# Homo sapiens Nephrocystin-3 (NPHP3)

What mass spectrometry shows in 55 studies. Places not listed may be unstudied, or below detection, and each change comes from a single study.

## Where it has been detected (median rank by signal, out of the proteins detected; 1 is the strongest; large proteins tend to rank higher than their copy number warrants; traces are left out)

- 2-cell embryo [#1400 of 6100 (1 study)]
- germinal vesicle oocytes [#1600 of 6000 (1 study)]
- testis [#960 of 2000 (1 study)]
- decidua [#1200 of 1900 (1 study)]
- blastocyst [#2100 of 5800 (1 study)]
- myotubes [#1400 of 2100 (1 study)]
- MRC-5 cells [#2500 of 5900 (1 study)]
- NT2-D1 cells [#2300 of 5000 (1 study)]
- MRC-5 cells (Homo sapiens with Simian adenovirus Y25 with Severe acute respiratory syndrome coronavirus 2) [#2600 of 5900 (1 study)]
- SCaBER cells [#2900 of 5400 (1 study)]
- mesenchymal stem cells [#3100 of 6300 (1 study)]
- HFFF-TERT fibroblasts (Homo sapiens with human cytomegalovirus) [#3500 of 7300 (1 study)]
- mesangial cells [#3500 of 6800 (1 study)]
- 1321N1 cells [#4600 of 11000 (1 study)]
- lentoid bodies [#4200 of 8700 (1 study)]
- AsPC-1 cells [#3900 of 6700 (1 study)]
- SH-SY5Y cells [#4800 of 9400 (1 study)]
- iPSC-derived macrophages [#4800 of 9100 (1 study)]
- 1BR3-hTERT cells [#4400 of 7400 (1 study)]
- PANC-1 cells [#4400 of 6800 (2 studies, 3700 to 5100)]
- MD55A3 cells [#4700 of 7700 (1 study)]
- MIA PaCa-2 cells [#4500 of 7000 (1 study)]
- kidney tubular epithelial cells [#5300 of 9200 (1 study)]
- D283 Med cells [#5500 of 9600 (1 study)]
- foreskin fibroblasts [#5300 of 9000 (1 study)]
- MEL202 R625G-DEG cells [#5100 of 7900 (1 study)]
- embryonic stem cells [#5400 of 9000 (1 study)]
- embryoid bodies [#5500 of 9000 (1 study)]
- endothelial colony forming cells [#5300 of 8300 (1 study)]
- HEK293 cells [#5500 of 8700 (3 studies, 3600 to 5600)]
- cholangiocytes [#5200 of 7500 (1 study)]
- HT-1080 cells [#5700 of 8900 (1 study)]
- HMC3 cells [#5600 of 8200 (1 study)]
- HEK293T cells [#5800 of 8500 (3 studies, 2900 to 6300)]
- SK-MEL-28 cells [#6600 of 11000 (1 study)]
- IMR-90 cells [#5900 of 8500 (1 study)]
- Huh7 cells [#6800 of 11000 (1 study)]
- MDA-MB-468 cells [#7300 of 11000 (1 study)]
- LS180 cells [#7400 of 11000 (1 study)]

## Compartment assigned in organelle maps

- nucleus (UniProt gives cell projection and cilium) [U2OS cells, Flp-In 293 cells]
- cytosol (UniProt gives cell projection and cilium) [NCI-H1975 cells]
- nucleus/chromatin (UniProt gives cell projection and cilium) [U2OS cells]

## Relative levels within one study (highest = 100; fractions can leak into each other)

- CAL-51 cells 100, BT-20 cells 74, HCC1143 cells 71, MDA-MB-157 cells 70, down to T47D cells 38

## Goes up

- 6 Gy irradiation (48 h) vs untreated, in PBRM1 knockout cells [human 1BR3-hTERT immortalized fibroblasts]: 1.8-fold (n=2)
- CR-1-31-B (10 nM, 36 h) vs DMSO [human A375 melanoma cells]: 1.6-fold (n=4)
- SARS-CoV-2 infection (24 h) vs mock [human Calu-3 cells]: 1.5-fold (n=3)
- day 2 vs day 0 of neuronal differentiation [H9 human embryonic stem cells differentiating into induced neurons by NGN2 induction]: 1.5-fold (n=2)
- day 4 vs day 0 of neuronal differentiation [H9 human embryonic stem cells differentiating into induced neurons by NGN2 induction]: 1.3-fold (n=2)
- erdafitinib-resistant vs parental [human JMSU1 bladder cancer cells]: 1.5-fold (n=3)
- differentiation medium vs proliferation medium [immortalized human skeletal muscle cells (7304.1 line) in differentiation medium vs immortalized human skeletal muscle cells (7304.1 line) in proliferation medium]: quantified only in differentiated control (n=3)
- 48 h after enzymatic dissociation vs undissociated monolayer [human induced pluripotent stem cell-derived retinal pigment epithelium monolayers]: 1.4-fold (n=3)

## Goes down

- ITM2B knockdown vs control [migrasomes purified from human 786-O renal carcinoma cells]: 1.7-fold (n=3)
- DMAG-17 (3 days) vs untreated [proliferative early-passage human IMR90 lung fibroblasts]: 3-fold (n=3)
- day 10 vs day 0 of neuronal differentiation [H9 human embryonic stem cells differentiating into induced neurons by NGN2 induction]: 1.6-fold (n=2)
- day 12 vs day 0 of neuronal differentiation [H9 human embryonic stem cells differentiating into induced neurons by NGN2 induction]: 2.1-fold (n=2)
- iPSC 201B7 vs parental dermal fibroblasts [human induced pluripotent stem cells 201B7 vs human dermal fibroblasts HDF1388 in culture]: 3.5-fold (n=3)
- day 3 of neuronal differentiation vs undifferentiated iPSCs [human KOLF2.1J iPSCs differentiated into neurons in culture]: 1.6-fold (n=5)
- day 7 of neuronal differentiation vs undifferentiated iPSCs [human KOLF2.1J iPSCs differentiated into neurons in culture]: quantified only in day 0 (n=5)
- day 14 of neuronal differentiation vs undifferentiated iPSCs [human KOLF2.1J iPSCs differentiated into neurons in culture]: quantified only in day 0 (n=5)
- day 21 of neuronal differentiation vs undifferentiated iPSCs [human KOLF2.1J iPSCs differentiated into neurons in culture]: quantified only in day 0 (n=5)
- day 28 of neuronal differentiation vs undifferentiated iPSCs [human KOLF2.1J iPSCs differentiated into neurons in culture]: quantified only in day 0 (n=5)
- chronic BRAF-inhibitor resistant vs parental, both DMSO-treated [human K029A melanoma cells]: 1.6-fold (n=3)
- 5 uM brequinar (24 h) vs DMSO [human PaTu-8988T pancreatic cancer cells]: 1.4-fold (n=3)

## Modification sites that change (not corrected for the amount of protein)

- S1308 phosphorylation (Q7Z494): 10% serum (10 min) vs untreated [human cardiac myocytes (HCM) in culture]: 8.4-fold higher (n=4)
- S1308 phosphorylation (Q7Z494): cisplatin for 24 h vs untreated, V5-CT45 cells [human OVCAR5 ovarian cancer cells]: 2-fold lower (n=4)
- S1308 phosphorylation (Q7Z494): trametinib (1 µM, 2 h) vs DMSO [human WM239a melanoma cells stably expressing BRAF V600E]: 10-fold lower (n=4)
- S44 phosphorylation (Q7Z494): vvDD-IL2 vaccinia virus infection vs mock [human PANC-1 pancreatic carcinoma cells]: 1.4-fold lower (n=4)
- S44 phosphorylation (Q7Z494): hypoxia and glucose deprivation vs normoxia and glucose-replete [human T24 bladder cancer cells]: 2.7-fold lower (n=3)
- S73 phosphorylation (Q7Z494): DYRK1B-SFB overexpression (doxycycline, 36 h) vs DYRK1B control line [human RPE1 epithelial cells]: 1.4-fold higher (n=2)
- S73 phosphorylation (Q7Z494): DYRK1A(WT)-SFB overexpression vs parental [human RPE-1 retinal pigment epithelial cells]: 1.8-fold lower (n=4)
- S73 phosphorylation (Q7Z494): kinase-dead DYRK1A(K188R)-SFB vs wild-type DYRK1A-SFB overexpression [human RPE-1 retinal pigment epithelial cells]: 1.5-fold higher (n=4)